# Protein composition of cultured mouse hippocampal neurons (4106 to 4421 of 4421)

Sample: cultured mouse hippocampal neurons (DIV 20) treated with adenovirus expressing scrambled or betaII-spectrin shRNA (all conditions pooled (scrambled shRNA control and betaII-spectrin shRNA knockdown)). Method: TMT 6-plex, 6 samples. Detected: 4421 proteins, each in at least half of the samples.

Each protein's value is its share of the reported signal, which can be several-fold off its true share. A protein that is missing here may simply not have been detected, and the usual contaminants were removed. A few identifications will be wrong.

| Gene name | Description | Share (ppm) | Detected in |
| --- | --- | --- | --- |
| Gnpat | Dihydroxyacetone phosphate acyltransferase | 2.2 | 6/6 |
| Larp4 | La-related protein 4 | 2.2 | 6/6 |
| Capn1 | Calpain-1 catalytic subunit | 2.2 | 6/6 |
| Prpf38b | Pre-mRNA-splicing factor 38B | 2.2 | 6/6 |
| Tmem115 | Transmembrane protein 115 | 2.2 | 6/6 |
| Ajm1 | Apical junction component 1 homolog | 2.2 | 6/6 |
| 547753 | *CON* Keratin, type ii cytoskeletal 4 (cytokeratin 4) (K4) (CK4) | 2.2 | 6/6 |
| Dido1 | Death-inducer obliterator 1 | 2.2 | 6/6 |
| Psmg4 | Proteasome assembly chaperone 4 | 2.2 | 6/6 |
| Cbr3 | Carbonyl reductase [NADPH] 3 | 2.2 | 6/6 |
| Foxk2 | Forkhead box protein K2 | 2.2 | 6/6 |
| Slitrk5 | SLIT and NTRK-like protein 5 | 2.2 | 6/6 |
| Luzp1 | Leucine zipper protein 1 | 2.2 | 6/6 |
| Sin3b | Paired amphipathic helix protein Sin3b | 2.2 | 6/6 |
| C1qtnf4 | Complement C1q tumor necrosis factor-related protein 4 | 2.2 | 6/6 |
| Nolc1 | Nucleolar and coiled-body phosphoprotein 1 | 2.2 | 6/6 |
| Fam13c | Protein FAM13C | 2.2 | 6/6 |
| Wdr54 | WD repeat-containing protein 54 | 2.2 | 6/6 |
| Ankrd44 | Serine/threonine-protein phosphatase 6 regulatory ankyrin repeat subunit B | 2.2 | 6/6 |
| Nelfb | Negative elongation factor B | 2.2 | 6/6 |
| Mkln1 | Muskelin | 2.1 | 6/6 |
| Brcc3 | Lys-63-specific deubiquitinase BRCC36 | 2.1 | 6/6 |
| Gga2 | ADP-ribosylation factor-binding protein GGA2 | 2.1 | 6/6 |
| Tpbg | Trophoblast glycoprotein | 2.1 | 6/6 |
| Ppp1r16b | Protein phosphatase 1 regulatory inhibitor subunit 16B | 2.1 | 6/6 |
| Acsf2 | Medium-chain acyl-CoA ligase ACSF2, mitochondrial | 2.1 | 6/6 |
| Cd1d1 | Antigen-presenting glycoprotein CD1d1 | 2.1 | 6/6 |
| Rps6kb1 | Ribosomal protein S6 kinase beta-1 | 2.1 | 6/6 |
| Tmf1 | TATA element modulatory factor | 2.1 | 6/6 |
| Acot8 | Acyl-coenzyme A thioesterase 8 | 2.1 | 6/6 |
| Tmem169 | Transmembrane protein 169 | 2.1 | 6/6 |
| Cpped1 | Serine/threonine-protein phosphatase CPPED1 | 2.1 | 6/6 |
| Cuta | Protein CutA | 2.1 | 6/6 |
| Rnf11 | RING finger protein 11 | 2.1 | 6/6 |
| Shisa9 | Protein shisa-9 | 2.1 | 6/6 |
| Armt1 | Damage-control phosphatase ARMT1 | 2.1 | 6/6 |
| Ccdc167 | Coiled-coil domain-containing protein 167 | 2 | 6/6 |
| Prkrip1 | PRKR-interacting protein 1 | 2 | 6/6 |
| Xpot | Exportin-T | 2 | 6/6 |
| Miga2 | Mitoguardin 2 | 2 | 6/6 |
| Slc25a42 | Mitochondrial coenzyme A transporter SLC25A42 | 2 | 6/6 |
| Rprd1b | Regulation of nuclear pre-mRNA domain-containing protein 1B | 2 | 6/6 |
| Myo9a | Unconventional myosin-IXa | 2 | 6/6 |
| Celf1 | CUGBP Elav-like family member 1 | 2 | 6/6 |
| Arl5a | ADP-ribosylation factor-like protein 5A | 2 | 6/6 |
| H1-1 | Histone H1.1 | 2 | 6/6 |
| Wac | WW domain-containing adapter protein with coiled-coil | 2 | 6/6 |
| Afg2a | ATPase family gene 2 protein homolog A | 2 | 6/6 |
| Ttc9c | Tetratricopeptide repeat protein 9C | 2 | 6/6 |
| Anp32b | Acidic leucine-rich nuclear phosphoprotein 32 family member B | 2 | 6/6 |
| Sec61a2 | Protein transport protein Sec61 subunit alpha isoform 2 | 2 | 6/6 |
| Ric8b | Chaperone Ric-8B | 2 | 6/6 |
| Nup62 | Nuclear pore glycoprotein p62 | 2 | 6/6 |
| Chmp2a | Charged multivesicular body protein 2a | 1.9 | 6/6 |
| Mtus2 | Microtubule-associated tumor suppressor candidate 2 homolog | 1.9 | 6/6 |
| Grb10 | Growth factor receptor-bound protein 10 | 1.9 | 6/6 |
| Tecpr2 | Tectonin beta-propeller repeat-containing 2 | 1.9 | 6/6 |
| Cemip2 | Cell surface hyaluronidase | 1.9 | 6/6 |
| Smad2 | Mothers against decapentaplegic homolog 2 | 1.9 | 6/6 |
| Mtcl2 | Microtubule cross-linking factor 2 | 1.9 | 6/6 |
| Sez6 | Seizure protein 6 | 1.9 | 6/6 |
| Syt6 | Synaptotagmin-6 | 1.9 | 6/6 |
| Slc20a1 | Sodium-dependent phosphate transporter 1 | 1.9 | 6/6 |
| Pja2 | E3 ubiquitin-protein ligase Praja-2 | 1.9 | 6/6 |
| Atp4a | Potassium-transporting ATPase alpha chain 1 | 1.9 | 6/6 |
| Usp12 | Ubiquitin carboxyl-terminal hydrolase 12 | 1.9 | 6/6 |
| Rusf1 | RUS family member 1 | 1.9 | 6/6 |
| Ddhd1 | Phospholipase DDHD1 | 1.9 | 6/6 |
| Usp19 | Ubiquitin carboxyl-terminal hydrolase 19 | 1.9 | 6/6 |
| Fads1 | Acyl-CoA (8-3)-desaturase | 1.9 | 6/6 |
| Fbxl20 | F-box/LRR-repeat protein 20 | 1.8 | 6/6 |
| Cdk12 | Cyclin-dependent kinase 12 | 1.8 | 6/6 |
| Dgkz | Diacylglycerol kinase zeta | 1.8 | 6/6 |
| Fbxo38 | F-box only protein 38 | 1.8 | 6/6 |
| Ston2 | Stonin-2 | 1.8 | 6/6 |
| Hmox1 | Heme oxygenase 1 | 1.8 | 6/6 |
| Ppp2r5a | Serine/threonine-protein phosphatase 2A 56 kDa regulatory subunit alpha isoform | 1.8 | 6/6 |
| Eif5a2 | Eukaryotic translation initiation factor 5A-2 | 1.8 | 6/6 |
| Psd2 | PH and SEC7 domain-containing protein 2 | 1.8 | 6/6 |
| Itsn2 | Intersectin-2 | 1.8 | 6/6 |
| Lyrm7 | Complex III assembly factor LYRM7 | 1.8 | 6/6 |
| Nrbp1 | Nuclear receptor-binding protein | 1.8 | 6/6 |
| Cdk5rap3 | CDK5 regulatory subunit-associated protein 3 | 1.8 | 6/6 |
| Snx13 | Sorting nexin-13 | 1.8 | 6/6 |
| Magee1 | Melanoma-associated antigen E1 | 1.8 | 6/6 |
| Txndc17 | Thioredoxin domain-containing protein 17 | 1.8 | 6/6 |
| Lamb1 | Laminin subunit beta-1 | 1.8 | 6/6 |
| Egfr | Epidermal growth factor receptor | 1.8 | 6/6 |
| Ccdc90b | Coiled-coil domain-containing protein 90B, mitochondrial | 1.7 | 6/6 |
| Sema4b | Semaphorin-4B | 1.7 | 6/6 |
| Pcdhgc5 | Pcdhgc5 protein | 1.7 | 6/6 |
| Nop56 | Nucleolar protein 56 | 1.7 | 6/6 |
| Dhx29 | ATP-dependent RNA helicase DHX29 | 1.7 | 6/6 |
| Pde4dip | Myomegalin | 1.7 | 6/6 |
| Plin3 | Perilipin-3 | 1.7 | 6/6 |
| Agl | 4-alpha-glucanotransferase | 1.7 | 6/6 |
| Mrpl42 | Large ribosomal subunit protein mL42 | 1.7 | 6/6 |
| Nars2 | Asparaginyl-tRNA synthetase | 1.7 | 6/6 |
| Tmem175 | Endosomal/lysosomal proton channel TMEM175 | 1.7 | 6/6 |
| Ppp4r4 | Serine/threonine-protein phosphatase 4 regulatory subunit 4 | 1.7 | 6/6 |
| Tk2 | Thymidine kinase 2, mitochondrial | 1.7 | 6/6 |
| Hecw2 | E3 ubiquitin-protein ligase HECW2 | 1.7 | 6/6 |
| Pkp2 | Plakophilin-2 | 1.7 | 6/6 |
| Snx14 | Sorting nexin-14 | 1.7 | 6/6 |
| Fat3 | Protocadherin Fat 3 | 1.7 | 6/6 |
| Atg4b | Cysteine protease ATG4B | 1.7 | 6/6 |
| Stard3 | StAR-related lipid transfer protein 3 | 1.7 | 6/6 |
| Csmd1 | CUB and sushi domain-containing protein 1 | 1.7 | 6/6 |
| Ikbkg | NF-kappa-B essential modulator | 1.6 | 6/6 |
| Gosr1 | Golgi SNAP receptor complex member 1 | 1.6 | 6/6 |
| Galnt1 | Polypeptide N-acetylgalactosaminyltransferase 1 | 1.6 | 6/6 |
| Commd7 | COMM domain-containing protein 7 | 1.6 | 6/6 |
| Fhip2b | FHF complex subunit HOOK-interacting protein 2B | 1.6 | 6/6 |
| P33monox | Putative monooxygenase p33MONOX | 1.6 | 6/6 |
| Ube3b | Ubiquitin-protein ligase E3B | 1.6 | 6/6 |
| Itch | E3 ubiquitin-protein ligase Itchy | 1.6 | 6/6 |
| Sergef | Secretion-regulating guanine nucleotide exchange factor | 1.6 | 6/6 |
| Ica1l | Islet cell autoantigen 1-like protein | 1.6 | 6/6 |
| Paox | Peroxisomal N(1)-acetyl-spermine/spermidine oxidase | 1.6 | 6/6 |
| Dlgap2 | Disks large-associated protein 2 | 1.6 | 6/6 |
| Mtif3 | Translation initiation factor IF-3, mitochondrial | 1.6 | 6/6 |
| Ptdss2 | Phosphatidylserine synthase 2 | 1.6 | 6/6 |
| Rmc1 | Regulator of MON1-CCZ1 complex | 1.6 | 6/6 |
| Acbd5 | Acyl-CoA-binding domain-containing protein 5 | 1.6 | 6/6 |
| Ctsf | Cathepsin F | 1.6 | 6/6 |
| Usp31 | USP domain-containing protein | 1.6 | 6/6 |
| Asphd2 | Aspartate beta-hydroxylase domain-containing protein 2 | 1.6 | 6/6 |
| Rps6kc1 | Ribosomal protein S6 kinase delta-1 | 1.6 | 6/6 |
| Aktip | AKT-interacting protein | 1.5 | 6/6 |
| Gm7324 | RRM domain-containing protein | 1.5 | 6/6 |
| Galns | N-acetylgalactosamine-6-sulfatase | 1.5 | 6/6 |
| Amigo1 | Amphoterin-induced protein 1 | 1.5 | 6/6 |
| Gprc5b | G-protein coupled receptor family C group 5 member B | 1.5 | 6/6 |
| Sh2b2 | SH2B adapter protein 2 | 1.5 | 6/6 |
| Kctd3 | BTB/POZ domain-containing protein KCTD3 | 1.5 | 6/6 |
| Depdc5 | GATOR1 complex protein DEPDC5 | 1.5 | 6/6 |
| Hapln4 | Hyaluronan and proteoglycan link protein 4 | 1.5 | 6/6 |
| Tmem62 | Transmembrane protein 62 | 1.5 | 6/6 |
| Ddx3y | ATP-dependent RNA helicase DDX3Y | 1.5 | 6/6 |
| Abcc1 | Multidrug resistance-associated protein 1 | 1.5 | 6/6 |
| Pcdhb5 | Protocadherin beta 5 | 1.5 | 6/6 |
| Caly | Neuron-specific vesicular protein calcyon | 1.5 | 6/6 |
| Sec11c | Signal peptidase complex catalytic subunit SEC11C | 1.5 | 6/6 |
| Tbl1x | F-box-like/WD repeat-containing protein TBL1X | 1.5 | 6/6 |
| Dhrs7 | Dehydrogenase/reductase SDR family member 7 | 1.5 | 6/6 |
| Klhl22 | Kelch-like protein 22 | 1.5 | 6/6 |
| Ddx39a | ATP-dependent RNA helicase DDX39A | 1.5 | 6/6 |
| Dnajb14 | DnaJ homolog subfamily B member 14 | 1.4 | 6/6 |
| Pigt | GPI-anchor transamidase component PIGT | 1.4 | 6/6 |
| Guf1 | Translation factor Guf1, mitochondrial | 1.4 | 6/6 |
| Kyat3 | Kynurenine--oxoglutarate transaminase 3 | 1.4 | 6/6 |
| Slc29a2 | Equilibrative nucleoside transporter 2 | 1.4 | 6/6 |
| Dnajc2 | DnaJ homolog subfamily C member 2 | 1.4 | 6/6 |
| Hook2 | Protein Hook homolog 2 | 1.4 | 6/6 |
| Nat14 | Probable N-acetyltransferase 14 | 1.4 | 6/6 |
| Cdh10 | Cadherin-10 | 1.4 | 6/6 |
| Pts | 6-pyruvoyl tetrahydrobiopterin synthase | 1.4 | 6/6 |
| Pde6d | Retinal rod rhodopsin-sensitive cGMP 3',5'-cyclic phosphodiesterase subunit delta | 1.4 | 6/6 |
| Lrba | Lipopolysaccharide-responsive and beige-like anchor protein | 1.4 | 6/6 |
| Mest | Mesoderm-specific transcript protein | 1.4 | 6/6 |
| Omg | Oligodendrocyte-myelin glycoprotein | 1.4 | 6/6 |
| Rc3h2 | Roquin-2 | 1.4 | 6/6 |
| Srp9 | Signal recognition particle 9 kDa protein | 1.4 | 6/6 |
| Maob | Amine oxidase [flavin-containing] B | 1.4 | 6/6 |
| Ppie | Peptidyl-prolyl cis-trans isomerase E | 1.4 | 6/6 |
| Ehd4 | EH domain-containing protein 4 | 1.4 | 6/6 |
| Snap23 | Synaptosomal-associated protein 23 | 1.3 | 6/6 |
| Spred1 | Sprouty-related, EVH1 domain-containing protein 1 | 1.3 | 6/6 |
| Cdk9 | Cyclin-dependent kinase 9 | 1.3 | 6/6 |
| Ldlr | Low-density lipoprotein receptor | 1.3 | 6/6 |
| Trmu | Mitochondrial tRNA-specific 2-thiouridylase 1 | 1.3 | 6/6 |
| Ptpn2 | Tyrosine-protein phosphatase non-receptor type 2 | 1.3 | 6/6 |
| Mb21d2 | Nucleotidyltransferase MB21D2 | 1.3 | 6/6 |
| Mast3 | Microtubule-associated serine/threonine-protein kinase 3 | 1.3 | 6/6 |
| Crtc1 | CREB-regulated transcription coactivator 1 | 1.3 | 6/6 |
| Tm7sf3 | Transmembrane 7 superfamily member 3 | 1.3 | 6/6 |
| Cog7 | Conserved oligomeric Golgi complex subunit 7 | 1.3 | 6/6 |
| Khdrbs2 | KH domain-containing, RNA-binding, signal transduction-associated protein 2 | 1.3 | 6/6 |
| Grm3 | Metabotropic glutamate receptor 3 | 1.3 | 6/6 |
| Tspyl4 | Testis-specific Y-encoded-like protein 4 | 1.3 | 6/6 |
| Myl6b | Myosin light chain 6B | 1.3 | 6/6 |
| Zyg11b | Protein zyg-11 homolog B | 1.3 | 6/6 |
| Dnm2 | Dynamin-2 | 1.2 | 6/6 |
| Akt2 | RAC-beta serine/threonine-protein kinase | 1.2 | 6/6 |
| Cdk17 | Cyclin-dependent kinase 17 | 1.2 | 6/6 |
| Selenot | Thioredoxin reductase-like selenoprotein T | 1.2 | 6/6 |
| Lrrc49 | Leucine-rich repeat-containing protein 49 | 1.2 | 6/6 |
| Amdhd2 | N-acetylglucosamine-6-phosphate deacetylase | 1.2 | 6/6 |
| Akap8 | A-kinase anchor protein 8 | 1.2 | 6/6 |
| Wwc1 | Protein KIBRA | 1.2 | 6/6 |
| Serinc5 | Serine incorporator 5 | 1.2 | 6/6 |
| Tbl1xr1 | F-box-like/WD repeat-containing protein TBL1XR1 | 1.2 | 6/6 |
| Foxk1 | Forkhead box protein K1 | 1.2 | 6/6 |
| Isca2 | Iron-sulfur cluster assembly 2 homolog, mitochondrial | 1.2 | 6/6 |
| Hmgcr | 3-hydroxy-3-methylglutaryl-coenzyme A reductase | 1.2 | 6/6 |
| Coa3 | Cytochrome c oxidase assembly factor 3 homolog, mitochondrial | 1.1 | 6/6 |
| Cog3 | Conserved oligomeric Golgi complex subunit 3 | 1.1 | 6/6 |
| Rraga | Ras-related GTP-binding protein A | 1.1 | 6/6 |
| Zdhhc20 | Palmitoyltransferase ZDHHC20 | 1.1 | 6/6 |
| Bcl7a | B-cell CLL/lymphoma 7 protein family member A | 1.1 | 6/6 |
| Pdcd4 | Programmed cell death protein 4 | 1.1 | 6/6 |
| Thbs1 | Thrombospondin-1 | 1.1 | 6/6 |
| Snx29 | Sorting nexin-29 | 1.1 | 6/6 |
| Stk11ip | Serine/threonine-protein kinase 11-interacting protein | 1.1 | 6/6 |
| Nxf1 | Nuclear RNA export factor 1 | 1.1 | 6/6 |
| Kazn | Kazrin | 1.1 | 6/6 |
| Fez1 | Fasciculation and elongation protein zeta-1 | 1.1 | 6/6 |
| Ppil3 | Peptidyl-prolyl cis-trans isomerase-like 3 | 1.1 | 6/6 |
| Unc45a | Protein unc-45 homolog A | 1.1 | 6/6 |
| Usf1 | Upstream stimulatory factor 1 | 1.1 | 6/6 |
| Tusc2 | Tumor suppressor candidate 2 | 1.1 | 6/6 |
| Usp30 | Ubiquitin carboxyl-terminal hydrolase 30 | 1.1 | 6/6 |
| Plxnd1 | Plexin-D1 | 1.1 | 6/6 |
| Cux1 | Homeobox protein cut-like 1 | 1.1 | 6/6 |
| Grk5 | G protein-coupled receptor kinase 5 | 1.1 | 6/6 |
| Coq10a | Polyketide_cyc domain-containing protein | 1 | 6/6 |
| Glmn | Glomulin | 1 | 6/6 |
| Spon1 | Spondin-1 | 1 | 6/6 |
| Pde4a | 3',5'-cyclic-AMP phosphodiesterase 4A | 1 | 6/6 |
| Sema4c | Semaphorin-4C | 1 | 6/6 |
| Pcdha10 | Protocadherin alpha-10 | 1 | 6/6 |
| Mme | Neprilysin | 1 | 6/6 |
| Rab40c | Ras-related protein Rab-40C | 1 | 6/6 |
| Slc2a6 | Solute carrier family 2, facilitated glucose transporter member 6 | 1 | 6/6 |
| Hycc1 | Hyccin | 0.99 | 6/6 |
| Ube2v1 | Ubiquitin-conjugating enzyme E2 variant 1 | 0.98 | 6/6 |
| Custos | Protein CUSTOS | 0.97 | 6/6 |
| Ephb1 | Ephrin type-B receptor 1 | 0.97 | 6/6 |
| Lrp11 | Low-density lipoprotein receptor-related protein 11 | 0.97 | 6/6 |
| Uhrf1bp1 | Chorein_N domain-containing protein | 0.96 | 6/6 |
| Ireb2 | Iron-responsive element-binding protein 2 | 0.95 | 6/6 |
| Polr2b | DNA-directed RNA polymerase II subunit RPB2 | 0.94 | 6/6 |
| Nsrp1 | Nuclear speckle splicing regulatory protein 1 | 0.94 | 6/6 |
| Cybc1 | Cytochrome b-245 chaperone 1 | 0.92 | 6/6 |
| Dennd4a | DENN/MADD domain-containing 4A | 0.92 | 6/6 |
| H2ac25 | Histone H2A type 3 | 0.92 | 6/6 |
| Gmpr2 | GMP reductase 2 | 0.91 | 6/6 |
| Txlng | Gamma-taxilin | 0.9 | 6/6 |
| Acot3 | Acyl-coenzyme A thioesterase 3 | 0.9 | 6/6 |
| Prpf3 | U4/U6 small nuclear ribonucleoprotein Prp3 | 0.9 | 6/6 |
| Pgk2 | Phosphoglycerate kinase 2 | 0.9 | 6/6 |
| Pycr1 | Pyrroline-5-carboxylate reductase 1, mitochondrial | 0.89 | 6/6 |
| Mef2c | Myocyte-specific enhancer factor 2C | 0.89 | 6/6 |
| Dgkd | Diacylglycerol kinase delta | 0.89 | 6/6 |
| Hcn2 | Potassium/sodium hyperpolarization-activated cyclic nucleotide-gated channel 2 | 0.88 | 6/6 |
| Ccdc92b | CCDC92 domain-containing protein | 0.87 | 6/6 |
| Tmed3 | Transmembrane emp24 domain-containing protein 3 | 0.87 | 6/6 |
| Mul1 | Mitochondrial ubiquitin ligase activator of NFKB 1 | 0.86 | 6/6 |
| Sec24d | Sec24-related gene family, member D (S. cerevisiae) | 0.82 | 6/6 |
| Arhgef18 | Rho guanine nucleotide exchange factor 18 | 0.82 | 6/6 |
| Sv2c | Synaptic vesicle glycoprotein 2C | 0.81 | 6/6 |
| Timm17b | Mitochondrial import inner membrane translocase subunit Tim17-B | 0.79 | 6/6 |
| Gclm | Glutamate--cysteine ligase regulatory subunit | 0.77 | 6/6 |
| Cox18 | Cytochrome c oxidase assembly protein COX18, mitochondrial | 0.76 | 6/6 |
| Sgsm3 | Small G protein signaling modulator 3 | 0.75 | 6/6 |
| Yaf2 | YY1-associated factor 2 | 0.75 | 6/6 |
| Ubxn7 | UBX domain-containing protein 7 | 0.74 | 6/6 |
| Epha6 | Ephrin type-A receptor 6 | 0.74 | 6/6 |
| Pik3r2 | Phosphatidylinositol 3-kinase regulatory subunit beta | 0.74 | 6/6 |
| Rit2 | GTP-binding protein Rit2 | 0.7 | 6/6 |
| Sidt1 | SID1 transmembrane family member 1 | 0.69 | 4/6 |
| Fam98c | Family with sequence similarity 98, member C | 0.68 | 6/6 |
| Asph | Aspartyl/asparaginyl beta-hydroxylase | 0.67 | 6/6 |
| Agps | Alkyldihydroxyacetonephosphate synthase, peroxisomal | 0.67 | 6/6 |
| Crabp1 | Cellular retinoic acid-binding protein 1 | 0.66 | 6/6 |
| Cnot2 | CCR4-NOT transcription complex subunit 2 | 0.65 | 6/6 |
| Cblb | E3 ubiquitin-protein ligase CBL-B | 0.64 | 6/6 |
| Tnrc6c | Trinucleotide repeat-containing gene 6C protein | 0.64 | 6/6 |
| Morf4l1 | Mortality factor 4-like protein 1 | 0.62 | 6/6 |
| Spock3 | Testican-3 | 0.61 | 6/6 |
| Krt90 | IF rod domain-containing protein | 0.61 | 6/6 |
| Rilpl1 | RILP-like protein 1 | 0.6 | 6/6 |
| Nat8l | N-acetylaspartate synthetase | 0.6 | 6/6 |
| Pygl | Glycogen phosphorylase, liver form | 0.57 | 6/6 |
| Mettl26 | Methyltransferase-like 26 | 0.57 | 6/6 |
| Celf5 | CUGBP, Elav-like family member 5 | 0.56 | 6/6 |
| Cox10 | Protoheme IX farnesyltransferase, mitochondrial | 0.55 | 6/6 |
| Aldoart1 | Fructose-bisphosphate aldolase | 0.54 | 6/6 |
| Pcdha6 | Pcdha6 protein | 0.54 | 6/6 |
| Eno3 | Beta-enolase | 0.53 | 6/6 |
| Bola1 | BolA-like protein 1 | 0.52 | 6/6 |
| Cpeb3 | Cytoplasmic polyadenylation element-binding protein 3 | 0.51 | 6/6 |
| Top2b | DNA topoisomerase 2-beta | 0.48 | 6/6 |
| Mospd2 | Motile sperm domain-containing protein 2 | 0.47 | 6/6 |
| Lingo2 | Leucine-rich repeat and immunoglobulin-like domain-containing nogo receptor-interacting protein 2 | 0.47 | 6/6 |
| Cd99l2 | CD99 antigen-like protein 2 | 0.46 | 6/6 |
| Gemin5 | Gem-associated protein 5 | 0.45 | 4/6 |
| Eef1akmt1 | EEF1A lysine methyltransferase 1 | 0.45 | 6/6 |
| Slc4a4 | Electrogenic sodium bicarbonate cotransporter 1 | 0.45 | 4/6 |
| Slc31a1 | High affinity copper uptake protein 1 | 0.45 | 6/6 |
| Tsc22d2 | TSC22 domain family protein 2 | 0.44 | 6/6 |
| Osbpl10 | Oxysterol-binding protein-related protein 10 | 0.44 | 6/6 |
| Naa20 | N-alpha-acetyltransferase 20 | 0.44 | 4/6 |
| Dhx36 | ATP-dependent DNA/RNA helicase DHX36 | 0.41 | 6/6 |
| Ckm | Creatine kinase M-type | 0.39 | 6/6 |
| Aatk | Serine/threonine-protein kinase LMTK1 | 0.38 | 6/6 |
| Mrtfa | Myocardin-related transcription factor A | 0.37 | 6/6 |
| Rchy1 | RING finger and CHY zinc finger domain-containing protein 1 | 0.34 | 6/6 |
| Xpr1 | Solute carrier family 53 member 1 | 0.33 | 4/6 |
| Mta3 | Metastasis-associated protein MTA3 | 0.31 | 6/6 |
| Ngly1 | Peptide-N(4)-(N-acetyl-beta-glucosaminyl)asparagine amidase | 0.3 | 6/6 |
| Ahdc1 | Transcription factor Gibbin | 0.3 | 6/6 |
| Fchsd2 | F-BAR and double SH3 domains protein 2 | 0.28 | 6/6 |
| Clcc1 | Chloride channel CLIC-like protein 1 | 0.28 | 6/6 |
| Sema4a | Semaphorin-4A | 0.26 | 6/6 |
| Vps37c | Vacuolar protein sorting-associated protein 37C | 0.24 | 6/6 |
| Ubr3 | E3 ubiquitin-protein ligase UBR3 | 0.24 | 6/6 |
| Dhps | Deoxyhypusine synthase | 0.22 | 6/6 |
| Acap3 | ArfGAP with coiled-coil, ankyrin repeat and PH domains 3 | 0.21 | 6/6 |
| Ranbp2 | E3 SUMO-protein ligase RanBP2 | 0.2 | 6/6 |
| Arhgef6 | Rho guanine nucleotide exchange factor 6 | 0.14 | 6/6 |
| Rab11a | Ras-related protein Rab-11A | 0.12 | 6/6 |
| Rab15 | Ras-related protein Rab-15 | 0.09 | 6/6 |
| Pcdha8 | Protocadherin alpha 8 | 0.077 | 5/6 |
| Kif3c | Kinesin-like protein KIF3C | 0.058 | 4/6 |
| Ppp4r2 | Serine/threonine-protein phosphatase 4 regulatory subunit 2 | 0.034 | 5/6 |